Title: CHCHD3 (Coiled-coil-helix-coiled-coil-helix domain containing 3) in Macaca fascicularis [A0A2K5UJJ3]

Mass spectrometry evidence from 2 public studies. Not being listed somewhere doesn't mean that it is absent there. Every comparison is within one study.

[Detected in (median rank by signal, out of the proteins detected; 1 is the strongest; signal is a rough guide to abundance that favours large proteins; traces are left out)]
cerebral cortex	no. 540 of 5300 (1 study)
spinal cord	no. 570 of 5200 (1 study)

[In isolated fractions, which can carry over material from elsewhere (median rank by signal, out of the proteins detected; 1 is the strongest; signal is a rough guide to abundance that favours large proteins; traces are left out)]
cerebral cortex, synaptosomes	no. 620 of 7900 (1 study)